Proteins in the culture medium of mouse intestinal organoids in differentiated versus crypt-like states

Mouse small-intestinal organoids grown in Matrigel were kept either in a crypt-like state, with Wnt signalling stimulated by R-spondin and CHIR99021, or in a differentiating state, with less R-spondin and the Wnt-secretion inhibitor IWP-2. The conditioned culture medium from each state was collected and its proteins compared by label-free mass spectrometry.

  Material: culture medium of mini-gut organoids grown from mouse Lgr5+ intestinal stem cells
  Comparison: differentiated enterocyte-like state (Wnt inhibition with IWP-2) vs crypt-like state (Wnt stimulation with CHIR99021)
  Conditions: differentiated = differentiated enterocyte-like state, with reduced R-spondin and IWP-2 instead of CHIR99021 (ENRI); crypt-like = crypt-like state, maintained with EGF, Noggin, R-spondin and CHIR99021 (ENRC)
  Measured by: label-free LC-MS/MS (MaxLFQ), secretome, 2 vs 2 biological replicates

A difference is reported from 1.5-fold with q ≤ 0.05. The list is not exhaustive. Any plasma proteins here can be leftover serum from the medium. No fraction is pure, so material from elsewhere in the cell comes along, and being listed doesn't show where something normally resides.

Of 362 proteins compared, 66 were higher and 31 lower in “differentiated” than in “crypt-like”.

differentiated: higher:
Alcohol dehydrogenase 1 (Adh1) [P00329]: 37×, 2/2 agree; Glutathione S-transferase Mu 3 (Gstm3) [P19639]: 19×, 2/2 agree; Microsomal triglyceride transfer protein large subunit (Mttp) [O08601]: 11×, 2/2 agree; Lithostathine-1 (Reg1) [P43137]: 11×, 2/2 agree; Triokinase/FMN cyclase (Tkfc) [Q8VC30]: 9.1×, 2/2 agree; Glutathione S-transferase A1 (Gsta1/Gsta2) [P13745]: 7.3×, 2/2 agree; 3'(2'),5'-bisphosphate nucleotidase 1 (Bpnt1) [Q9Z0S1]: 6×, 2/2 agree; Anterior gradient protein 2 homolog (Agr2) [O88312]: 5.6×, 2/2 agree; Acylcarnitine hydrolase (Ces2c) [Q91WG0]: 4.7×, 2/2 agree; Fructose-bisphosphate aldolase C (Aldoc) [P05063]: 4.4×, 2/2 agree; Pyrethroid hydrolase Ces2a (Ces2a) [Q8QZR3]: 4×, 2/2 agree; Fructose-bisphosphate aldolase B (Aldob) [Q91Y97]: 3.8×, 2/2 agree; Glutathione S-transferase Mu 1 (Gstm1) [P10649]: 3.8×, 2/2 agree; Fatty acid-binding protein, liver (Fabp1) [P12710]: 3.7×, 2/2 agree; Glutathione S-transferase A4 (Gsta4) [P24472]: 3.5×, 2/2 agree; Hydroxyacyl-coenzyme A dehydrogenase, mitochondrial (Hadh) [Q61425]: 3.5×, 2/2 agree; Phosphoglycerate kinase 1 (Pgk1) [P09411]: 3.4×, 2/2 agree; Protein S100-G (S100g) [P97816]: 3.3×, 2/2 agree; Fatty acid-binding protein, intestinal (Fabp2) [P55050]: 3.3×, 2/2 agree; Galactose mutarotase (Galm) [Q8K157]: 3.1×, 2/2 agree; Retinol-binding protein 2 (Rbp2) [Q08652]: 2.9×, 2/2 agree; Malate dehydrogenase, mitochondrial (Mdh2) [P08249]: 2.9×, 2/2 agree; Pyrethroid hydrolase Ces2e (Ces2e) [Q8BK48]: 2.9×, 2/2 agree; Leukocyte elastase inhibitor A (Serpinb1a) [Q9D154]: 2.8×, 2/2 agree; Phosphoglucomutase-1 (Pgm1) [Q9D0F9]: 2.6×, 2/2 agree; Apoptosis-associated speck-like protein containing a CARD (Pycard) [Q9EPB4]: 2.6×, 2/2 agree; Aldehyde dehydrogenase family 16 member A1 (Aldh16a1) [Q571I9]: 2.6×, 2/2 agree; Isocitrate dehydrogenase [NADP] cytoplasmic (Idh1) [O88844]: 2.5×, 2/2 agree; Villin-1 (Vil1) [Q62468]: 2.4×, 2/2 agree; Selenium-binding protein 2 (Selenbp2/Selenbp1) [Q63836]: 2.4×, 2/2 agree.
Glucose-6-phosphate isomerase (Gpi) [P06745]: 2.4×, 2/2 agree; Galectin-2 (Lgals2) [Q9CQW5]: 2.3×, 2/2 agree; Galectin-4 (Lgals4) [Q8K419]: 2.3×, 2/2 agree; Aconitate hydratase, mitochondrial (Aco2) [Q99KI0]: 2.3×, 2/2 agree; Intestinal-type alkaline phosphatase (Iap) [P24822]: 2.3×, 2/2 agree; Pyruvate kinase PKLR (Pklr) [P53657]: 2.2×, 2/2 agree; Dihydrolipoyl dehydrogenase, mitochondrial (Dld) [O08749]: 2.2×, 2/2 agree; Glutathione reductase, mitochondrial (Gsr) [P47791]: 2.1×, 2/2 agree; Superoxide dismutase [Mn], mitochondrial (Sod2) [P09671]: 2.1×, 2/2 agree; Ornithine aminotransferase, mitochondrial (Oat) [P29758]: 2.1×, 2/2 agree; Sorcin (Sri) [Q6P069]: 2.1×, 2/2 agree; L-lactate dehydrogenase A chain (Ldha) [P06151]: 2.1×, 2/2 agree; 1-phosphatidylinositol 4,5-bisphosphate phosphodiesterase beta-3 (Plcb3) [P51432]: 2×, 2/2 agree; Plastin-1 (Pls1) [Q3V0K9]: 2×, 2/2 agree; Protein disulfide-isomerase A4 (Pdia4) [P08003]: 2×, 2/2 agree; Fructose-bisphosphate aldolase A (Aldoa) [P05064]: 2×, 2/2 agree; Lambda-crystallin homolog (Cryl1) [Q99KP3]: 2×, 2/2 agree; Annexin A2 (Anxa2) [P07356]: 2×, 2/2 agree; NADP-dependent malic enzyme (Me1) [P06801]: 1.9×, 2/2 agree; Cadherin-17 (Cdh17) [Q9R100]: 1.9×, 2/2 agree; Endoplasmin (Hsp90b1) [P08113]: 1.9×, 2/2 agree; Protein disulfide-isomerase A3 (Pdia3) [P27773]: 1.8×, 2/2 agree; Ornithine transcarbamylase, mitochondrial (Otc) [P11725]: 1.8×, 2/2 agree; Alpha-enolase (Eno1) [P17182]: 1.7×, 2/2 agree; Creatine kinase B-type (Ckb) [Q04447]: 1.7×, 2/2 agree; Epiplakin (Eppk1) [Q8R0W0]: 1.6×, 2/2 agree; Gamma-glutamyl hydrolase (Ggh) [Q9Z0L8]: 1.6×, 2/2 agree; Phosphopentomutase (Pgm2) [Q7TSV4]: 1.6×, 2/2 agree; Serpin B6 (Serpinb6) [Q60854]: 1.6×, 2/2 agree; Thioredoxin (Txn) [P10639]: 1.5×, 2/2 agree.
Protein disulfide-isomerase (P4hb) [P09103]: 1.5×, 2/2 agree; Carbamoyl-phosphate synthase [ammonia], mitochondrial (Cps1) [Q8C196]: 1.5×, 2/2 agree; Rab GDP dissociation inhibitor beta (Gdi2) [Q61598]: 1.5×, 2/2 agree.

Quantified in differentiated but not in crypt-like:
Regenerating islet-derived protein 3-beta (Reg3b) [P35230]: 2/2 replicates; Diamine oxidase [copper-containing] (Aoc1) [Q8JZQ5]: 2/2 replicates; Regenerating islet-derived protein 3-gamma (Reg3g) [O09049]: 2/2 replicates.

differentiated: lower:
Thrombospondin-1 (Thbs1) [P35441]: 40×, 2/2 agree; Mesothelin (Msln) [Q61468]: 21×, 2/2 agree; Clusterin (Clu) [Q06890]: 18×, 2/2 agree; Amyloid-beta precursor protein (App) [P12023]: 5.2×, 2/2 agree; Sulfhydryl oxidase 1 (Qsox1) [Q8BND5]: 4.8×, 2/2 agree; Galectin-3-binding protein (Lgals3bp) [Q07797]: 2.4×, 2/2 agree; SPARC (Sparc) [P07214]: 2.1×, 2/2 agree; Galectin-1 (Lgals1) [P16045]: 2.1×, 2/2 agree; Calcium-activated chloride channel regulator 3A-1 (Clca3a1) [Q9QX15]: 2.1×, 2/2 agree; Lysozyme C-1 (Lyz1/Lyz2) [P17897]: 2×, 2/2 agree; Non-POU domain-containing octamer-binding protein (Nono) [Q99K48]: 2×, 2/2 agree; Tubulointerstitial nephritis antigen-like (Tinagl1) [Q99JR5]: 2×, 2/2 agree; Serpin H1 (Serpinh1) [P19324]: 2×, 2/2 agree; Cadherin-1 (Cdh1) [P09803]: 2×, 2/2 agree; Tubulin beta-5 chain (Tubb5/Tubb2b/Tubb2a/…) [P99024]: 2×, 2/2 agree; Olfactomedin-4 (Olfm4) [Q3UZZ4]: 2×, 2/2 agree; Large ribosomal subunit protein P2 (Rplp2) [P99027]: 2×, 2/2 agree; Kinectin (Ktn1) [Q61595]: 1.9×, 2/2 agree.
Proprotein convertase subtilisin/kexin type 9 (Pcsk9) [Q80W65]: 1.9×, 2/2 agree; Splicing factor, proline- and glutamine-rich (Sfpq) [Q8VIJ6]: 1.9×, 2/2 agree; ATP synthase F(1) complex subunit alpha, mitochondrial (Atp5f1a) [Q03265]: 1.9×, 2/2 agree; Far upstream element-binding protein 1 (Fubp1) [Q91WJ8]: 1.7×, 2/2 agree; Cofilin-1 (Cfl1) [P18760]: 1.7×, 2/2 agree; Vimentin (Vim) [P20152]: 1.6×, 2/2 agree; Bifunctional glutamate/proline--tRNA ligase (Eprs1) [Q8CGC7]: 1.6×, 2/2 agree; Lamin-B1 (Lmnb1) [P14733]: 1.6×, 2/2 agree; Complement C3 (C3) [P01027]: 1.6×, 2/2 agree; Fibronectin (Fn1) [P11276]: 1.5×, 2/2 agree; Peptidyl-prolyl cis-trans isomerase FKBP9 (Fkbp9) [Q9Z247]: 1.5×, 2/2 agree; Nucleoprotein TPR (Tpr) [F6ZDS4]: 1.5×, 2/2 agree; RNA binding motif protein, X-linked-like-1 (Rbmxl1/Rbmx) [Q91VM5]: 1.5×, 2/2 agree.

Many proteins higher in medium from differentiated organoids are cytosolic enterocyte enzymes and carriers (Fabp1, Fabp2, Rbp2, Aldob, Adh1, glutathione S-transferases, villin). These likely come from shed or dying differentiated cells rather than classical secretion. The antimicrobial Reg3b and Reg3g also appear only in this medium, and Reg1 is higher, whereas the crypt-associated Olfm4 and Clu and the secreted matrix protein Thbs1 are lower.